**Snca (Alpha-synuclein), Mus musculus**

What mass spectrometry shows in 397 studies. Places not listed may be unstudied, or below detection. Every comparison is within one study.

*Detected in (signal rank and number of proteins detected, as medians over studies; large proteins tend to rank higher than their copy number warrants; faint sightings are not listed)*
hippocampal CA pyramidal cell layer: rank 26 of 3800 (1 study)
frontal cortex: rank 28 of 4200 (3 studies, 11 to 370)
cultured hippocampal neurons: rank 30 of 4400 (1 study)
dentate gyrus granule cell layer: rank 30 of 3700 (1 study)
striatum: rank 91 of 4700 (11 studies, middle half 75 to 180)
motor cortex: rank 63 of 2100 (1 study)
corpus callosum: rank 110 of 5100 (2 studies, 77 to 140)
hippocampus: rank 110 of 4000 (50 studies, middle half 70 to 190)
hippocampal graft (Homo sapiens with Mus musculus): rank 150 of 7600 (1 study)
nucleus accumbens: rank 77 of 1700 (4 studies, 58 to 89)
prefrontal cortex: rank 140 of 5600 (4 studies, 100 to 200)
cortex: rank 97 of 2500 (5 studies, 47 to 260)
cerebral cortex: rank 160 of 4500 (15 studies, middle half 110 to 290)
caudate putamen: rank 89 of 1500 (1 study)
brain: rank 160 of 4400 (44 studies, middle half 79 to 300)
medial prefrontal cortex: rank 120 of 2400 (1 study)
hypothalamus: rank 170 of 3600 (8 studies, middle half 130 to 230)
olfactory bulb: rank 170 of 3600 (3 studies, 150 to 430)
mixed forebrain culture: rank 170 of 3300 (1 study)
circle of Willis: rank 180 of 4000 (1 study)
hippocampal neurons: rank 300 of 8000 (1 study)
reticulocytes: rank 150 of 2000 (1 study)
neural retina: rank 290 of 6200 (2 studies, 150 to 430)
brainstem: rank 270 of 5000 (2 studies, 200 to 330)
ventral tegmental area: rank 220 of 3200 (1 study)
spinal cord: rank 230 of 3300 (6 studies, 140 to 580)
thalamus: rank 290 of 5200 (2 studies, 130 to 450)
medial forebrain bundle: rank 160 of 1500 (1 study)
cancer-associated fibroblasts: rank 300 of 5500 (1 study)
Purkinje cells: rank 210 of 2600 (1 study)
somatosensory cortex: rank 73 of 250 (1 study)
femur: rank 370 of 6200 (1 study)
cortico-hippocampal neurons: rank 320 of 3800 (1 study)
dentate gyrus: rank 380 of 4700 (1 study)
ventral mesencephalon: rank 210 of 1500 (1 study)
forebrain: rank 380 of 4700 (2 studies, 53 to 710)
cerebellum: rank 330 of 3400 (13 studies, middle half 220 to 390)
midbrain: rank 450 of 5100 (1 study)
pelvis: rank 530 of 6100 (1 study)
astrocytes: rank 620 of 6200 (1 study)
forearm bone: rank 640 of 6400 (1 study)
primary neurons: rank 640 of 5000 (2 studies, 52 to 1200)
cerebral microvessels: rank 450 of 2300 (1 study)
cortical neurons: rank 970 of 5800 (6 studies, 500 to 2500)
right ventricle: rank 770 of 3600 (2 studies, 710 to 830)
calvaria: rank 910 of 4600 (1 study)
retina: rank 910 of 4500 (10 studies, middle half 410 to 1000)
peripheral nerve: rank 750 of 2900 (1 study)
aorta: rank 730 of 2800 (4 studies, 470 to 2000)
hippocampal slice culture: rank 590 of 1800 (1 study)
spleen: rank 1200 of 7500 (9 studies, middle half 660 to 2600)
bone marrow: rank 740 of 2600 (5 studies, 490 to 3100)
cochlea: rank 530 of 1300 (1 study)
blood plasma: rank 480 of 880 (3 studies, 360 to 660)
left ventricle: rank 1100 of 4900 (3 studies, 890 to 2200)
neuroblastoma tumor: rank 1500 of 8200 (2 studies, 830 to 2200)
synovial fluid cells: rank 980 of 3100 (1 study)
sciatic nerve: rank 1000 of 3300 (3 studies, 860 to 2100)
tendon: rank 1100 of 3600 (1 study)
lung: rank 1400 of 5700 (17 studies, middle half 1200 to 1900)
ascites: rank 740 of 1500 (2 studies, 510 to 970)
mammary xenograft tumor (Homo sapiens with Mus musculus): rank 1800 of 8100 (1 study)
bone marrow-derived macrophages (Mus musculus with Mycobacterium avium): rank 920 of 2100 (1 study)
kidney cortex: rank 860 of 1800 (1 study)
middle cerebral artery: rank 710 of 1100 (1 study)
blood basophils: rank 1300 of 3700 (1 study)
small mesenteric artery: rank 710 of 1100 (1 study)
cerebrospinal fluid: rank 830 of 1300 (2 studies, 460 to 1200)
cortical neurons (Mus musculus with West Nile virus): rank 1600 of 4800 (1 study)
lung tumor: rank 1600 of 5000 (2 studies, 1500 to 1800)
inhibitory forebrain neurons: rank 1400 of 3800 (1 study)
adipose tissue: rank 1900 of 6500 (1 study)
lineage-negative bone marrow cells: rank 1500 of 4000 (1 study)
muscle-tendon junction: rank 1500 of 3400 (1 study)
right atrium: rank 1900 of 5500 (2 studies, 380 to 3400)
Neuro-2a cells: rank 1100 of 1900 (1 study)
dorsal root ganglion: rank 2300 of 7600 (2 studies, 1800 to 2800)
neural progenitor cells: rank 1300 of 2400 (1 study)
heart: rank 1600 of 3700 (20 studies, middle half 890 to 2000)
iKras PDAC cells: rank 1900 of 5100 (1 study)
left atrium: rank 2000 of 5300 (2 studies, 450 to 3500)
GT1-7 cells: rank 1700 of 3700 (1 study)
renal proximal tubule cells: rank 1200 of 2000 (1 study)
lens: rank 1600 of 3200 (1 study)
abscess interface (Mus musculus with Staphylococcus aureus): rank 1300 of 2200 (1 study)
heart left ventricle: rank 1900 of 4600 (4 studies, 1400 to 2100)
embryonic cerebral cortex: rank 2300 of 6200 (2 studies, 1300 to 3300)
AML12 cells: rank 1900 of 4100 (3 studies, 1400 to 2800)
forebrain excitatory neurons: rank 2100 of 4700 (1 study)
brain endothelial cells: rank 2600 of 7200 (1 study)
submandibular gland: rank 1900 of 3900 (1 study)
microglia: rank 2500 of 6300 (7 studies, 1500 to 5700)
cortical cultures: rank 2100 of 4200 (1 study)
B16 cells: rank 2400 of 5600 (1 study)
testis: rank 3100 of 8600 (1 study)
visceral adipose tissue: rank 2600 of 6300 (2 studies, 1800 to 3500)
colon epithelial cells: rank 2900 of 6800 (1 study)
cortical cultures (Mus musculus with Human alphaherpesvirus 1): rank 2300 of 4100 (1 study)
heart infarct border zone: rank 1900 of 2900 (1 study)
soleus muscle: rank 2400 of 4200 (5 studies, 810 to 3100)
brown adipose tissue: rank 2700 of 5300 (5 studies, 2100 to 3600)
sublingual gland: rank 2400 of 3900 (1 study)
epididymal white adipose tissue: rank 2900 of 5500 (2 studies, 2200 to 3500)
skeletal muscle: rank 2400 of 3800 (6 studies, 910 to 4000)
liver: rank 3000 of 5700 (42 studies, middle half 2200 to 3700)
blood progenitor cells: rank 3800 of 8300 (1 study)
subcutaneous adipose tissue: rank 4000 of 8700 (1 study)
diaphragm: rank 3400 of 6100 (1 study)
gonadal adipose tissue: rank 3500 of 6400 (1 study)
cardiac outflow tract: rank 3500 of 6200 (1 study)
subcutaneous white adipose tissue: rank 3400 of 5900 (2 studies, 3100 to 3700)
preosteoclasts: rank 3300 of 5600 (1 study)
kidney: rank 3500 of 5900 (11 studies, middle half 2200 to 4400)
neocortex: rank 3300 of 5100 (1 study)
colon: rank 4600 of 9400 (2 studies, 3400 to 5800)
peritoneal exudate cells: rank 3300 of 4700 (1 study)
pancreas: rank 4200 of 7400 (2 studies, 3800 to 4600)
thymus: rank 4400 of 7900 (2 studies, 3900 to 4800)
embryonic fibroblasts: rank 4800 of 7700 (3 studies, 4300 to 5600)
B16-F10 cells: rank 4700 of 7400 (1 study)
embryo head: rank 5000 of 7400 (1 study)

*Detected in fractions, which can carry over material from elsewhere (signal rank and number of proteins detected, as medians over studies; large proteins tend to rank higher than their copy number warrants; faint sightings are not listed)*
cortical neuron neurites, neurites: rank 51 of 4500 (1 study)
inferior colliculus, synaptosome-enriched P2 fraction: rank 53 of 4700 (1 study)
spinal cord, insoluble fraction: rank 73 of 3800 (1 study)
hippocampus, cytosol: rank 140 of 7800 (1 study)
blood serum, VLDL: rank 52 of 960 (1 study)
hippocampus, soluble fraction: rank 70 of 1500 (1 study)
striatum, synaptosomes: rank 140 of 4300 (2 studies, 100 to 180)
cortical neuron soma, soma: rank 180 of 5800 (1 study)
cerebral cortex, cytosol: rank 210 of 8200 (1 study)
blood serum, LDL: rank 53 of 400 (1 study)
brain, synaptoneurosomes: rank 190 of 4300 (1 study)
blood plasma, VLDL: rank 39 of 170 (1 study)
synaptosomes: rank 160 of 2300 (2 studies, 140 to 180)
cerebral cortex, synaptic fraction: rank 140 of 1700 (1 study)
cerebellar neurons, axons: rank 120 of 1100 (1 study)
striatum, extracellular vesicles: rank 110 of 790 (1 study)
hippocampus, synaptosomes: rank 250 of 3900 (6 studies, 54 to 870)
striatum synaptosomes, synaptosomes: rank 220 of 2500 (1 study)
brain, mitochondria: rank 220 of 2400 (3 studies, 110 to 320)
brain, peptide fraction (molecular weight cut-off filtrate): rank 110 of 630 (1 study)
cortical neurons, axons: rank 160 of 1100 (1 study)
brain, nucleus: rank 270 of 3100 (1 study)
hippocampus, synaptic membranes: rank 270 of 2900 (1 study)
cerebral cortex, synaptosomes: rank 410 of 6400 (2 studies, 220 to 610)
striatum, synaptic membranes: rank 260 of 2400 (1 study)
blood plasma, extracellular vesicles: rank 200 of 1200 (2 studies, 180 to 220)
cancer-associated fibroblasts, culture medium: rank 330 of 3400 (1 study)
hippocampus, plaque penumbra 2: rank 120 of 440 (1 study)
striatum, synaptic mitochondria: rank 190 of 1000 (1 study)
brain, synaptosomes: rank 260 of 1800 (1 study)
brain, synaptic vesicles: rank 360 of 3100 (1 study)
brain, membranes: rank 310 of 2300 (2 studies, 67 to 560)
brain microvessels, microvascular fragments: rank 630 of 9100 (1 study)
brain, extracellular vesicles: rank 350 of 2500 (2 studies, 170 to 540)
cerebral cortex, synaptoneurosomes: rank 530 of 5500 (2 studies, 74 to 980)
hippocampus, P2 membrane fraction: rank 390 of 2900 (1 study)
striatum, crude synaptosomes: rank 240 of 830 (1 study)
hippocampus, FACS-sorted mossy fiber synaptosomes: rank 420 of 2400 (1 study)
prefrontal cortex, synaptic membranes: rank 500 of 3100 (1 study)
frontal cortex, synaptosomes: rank 520 of 3100 (1 study)
lung, soluble fraction: rank 460 of 1900 (1 study)
cerebellum, synaptic membranes: rank 610 of 3000 (1 study)
lung, insoluble fraction: rank 500 of 2000 (1 study)
cortical neurons, membranes: rank 540 of 2100 (1 study)
brain and spinal cord, myelin: rank 810 of 4400 (1 study)

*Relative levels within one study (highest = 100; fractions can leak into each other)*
telencephalon 100, cerebellum 57, spleen 24, skeletal muscle 21, down to heart 15
brain 100, liver 13, kidney 8
lung 100, spleen 2
microglia 100
brain 100, kidney 9, liver 8
brain 100, kidney 10, heart 9, lung 8, down to stomach 1

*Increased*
brain of C57BL/6J mice; 4 weeks vs 1 week of age: 2.4-fold (n=9)
cerebrospinal fluid of mice; A30P alpha-synuclein transgenic vs wild type, at 3 months of age: quantified only in A30P 3 mo (n=6)
cerebrospinal fluid of mice; A30P alpha-synuclein transgenic vs wild type, at 11 months of age: 24-fold (n=5)
cerebrospinal fluid of mice; A30P alpha-synuclein transgenic vs wild type, at 18 months of age: quantified only in A30P 18 mo (n=6)
cerebrospinal fluid of mice; 18 months vs 3 months of age, A30P transgenic: 12-fold (n=6)
epididymal visceral white adipose tissue of mice; 8 weeks high-fat diet vs 8 weeks regular chow: 2.1-fold (n=5)
liver of mice; high-fat diet vs low-fat diet: 2-fold (n=5)
neocortex lysate of CD-1 mice; P0 vs E17: 2.7-fold (n=3)
right ventricle of adult mice; chronic hypoxia vs standard chow diet (normoxia): 3.7-fold (n=4)

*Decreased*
aorta arch of adult male Ldlr-/- mice; high-fat diet vs normal chow diet: 1.7-fold (n=5)
FACS-sorted blood progenitor cells from mice; GATA-2 -77 enhancer mutant vs wild type: 3.9-fold (n=3)
crude synaptic vesicle fraction from brains of mice; alpha-synuclein knockout vs wild type, 3 months old: 2.1-fold (n=3)
cecum of adult female C57BL/6J mice; germ-free vs conventional microbiota: 3.1-fold (n=7)
cochleae of male BALB/c mice vs cochleae of adult male BALB/c mice; neonatal vs normal-hearing adult: 2.8-fold (n=3)
mouse embryonic fibroblasts and early iPSC colonies during reprogramming with Yamanaka factors; CYLD-deficient vs wild-type, day 4 of reprogramming: 3.4-fold (n=3)
heart tissue of mice; heterozygous Chchd10 mutant knock-in vs wild type: 1.3-fold (n=4)
hearts of adult C57BL/6J mice; Alpk3 W1538X mutant (control AAV9) vs wild type: 2.4-fold (n=5)
NP-40 soluble fraction of left ventricles of 14-17 week old mice; Rbm20 R636Q knock-in vs wild type: 1.6-fold (n=6)
kidney of C57BL/6J mice; 4 weeks vs 1 week of age: quantified only in 1 week (n=10)
liver of C57BL/6J mice; 4 weeks vs 1 week of age: quantified only in 1 week (n=10)
lung tissue of mice; bleomycin-induced fibrosis at day 28 vs healthy day 0: 2.3-fold (n=4)
lung of adult C57BL/6J mice; bleomycin (21 days) vs PBS, in wild type: 1.4-fold (n=3)
primary hepatocytes isolated from liver of adult male C57BL/6NTac mice and 2D-cultured vs liver of adult male C57BL/6NTac mice; 24 h 2D culture of primary hepatocytes vs whole liver: quantified only in Liver (n=8)
YFP-high sorted Purkinje neurons of mice; Mfn2 knockout vs control, at 8 weeks: 1.9-fold (n=3)
striatum of mice; R6/2 vs non-carrier, both with astrocyte-targeted ZFP: 1.8-fold (n=3)
synaptic membrane fraction from striatum of mice; glutamatergic neuron-specific Fbxo7 knockout vs wild type: 2.8-fold (n=3)

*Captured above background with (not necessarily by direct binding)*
streptavidin pull-downs of biotinylated proteins from brain of adult mice; Arl13b-TurboID vs wild type without TurboID: 33-fold (n=3)
streptavidin pull-downs from brainstem of adult mice; TH-Cre;Rosa26-TurboID biotinylated-protein pull-down vs wild-type without TurboID: 17-fold (n=3)
streptavidin pull-downs of biotinylated proteins from mouse cortical neurons; PSD95 turboID vs no turboID: 20-fold (n=2)
streptavidin pull-downs from cortex of adult mice; Camk2a-TurboID neuron pull-down vs no-TurboID control pull-down: 11-fold (n=3)
BioID streptavidin pull-downs from cultured mouse cortical neurons; SNCA BioID pull-down vs luciferase BioID control: 7.1-fold (n=3)
primary hippocampal neurons from wild-type neonatal mice cultured to DIV12, biotinylated by antibody-guided proximity labeling; anti-IgLON5 antibody-induced IgLON5 cluster proximity labeling vs control IgG labeling: 6-fold (n=4)
streptavidin pull-downs from medial forebrain bundle of adult mice with APEX2 expressed in dopaminergic neurons; APEX2 labeling vs APEX2-negative control: 2.9-fold (n=4)
streptavidin pull-downs from striatum of adult mice with APEX2 expressed in dopaminergic neurons; APEX2 labeling vs APEX2-negative control: 9.8-fold (n=4)
streptavidin pull-downs of APEX2-biotinylated proteins from the striatum of adult mice with Anxa1-Cre-targeted dopamine axons; Anxa1-Cre APEX2 pull-down vs Cre-negative control, Lrrk2 G2019S vehicle: 59-fold (n=3)

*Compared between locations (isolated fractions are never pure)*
Mus musculus brain; pericentric heterochromatin vs whole nuclei, brain: quantified only in brain nuclei (n=3)
Mus musculus; isolated brain endothelial cells vs full brain tissue: 110-fold lower (n=4)
Mus musculus synaptic membranes; cerebellum vs hippocampus, males: 2.2-fold lower (n=4)
Mus musculus; cerebellum vs frontal cortex: 2.3-fold lower (n=8)
Mus musculus; GFP-positive interneurons vs GFP-negative cells, both sham: 2.4-fold higher (n=6)
Mus musculus; cranial vs spinal motor neurons, both untreated at 0 h: 2.6-fold higher (n=2)
Mus musculus; kidney vs brain: 12-fold lower (n=2)
Mus musculus; kidney vs brain: 11-fold lower (n=2)
Mus musculus; abscess vs cortex, 4 days post infection: 2.4-fold lower (n=3)
heart tissue of mice; left atrium vs left ventricle: 2.1-fold higher (n=3)
Mus musculus; liver vs brain: 7.5-fold lower (n=2)
Mus musculus; liver vs brain: 13-fold lower (n=2)
Mus musculus; lung vs kidney: quantified only in lung (n=3)
Mus musculus nuclear extract; lung vs liver, ZT7: 8.3-fold higher (n=3)
Mus musculus nuclear extract; lung vs liver, ZT10: 2.9-fold higher (n=3)
heart tissue of mice; right atrium vs right ventricle: 2.4-fold higher (n=3)
Mus musculus; telencephalon vs cerebellum: 1.7-fold higher (n=4)

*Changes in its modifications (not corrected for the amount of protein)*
K60 lactylation (O55042): cortex of mice; controlled cortical impact vs sham: 7.8-fold lower (n=5)
S42 phosphorylation (O55042): striatum of mice; low dose SKF vs vehicle: 2.9-fold lower (n=4)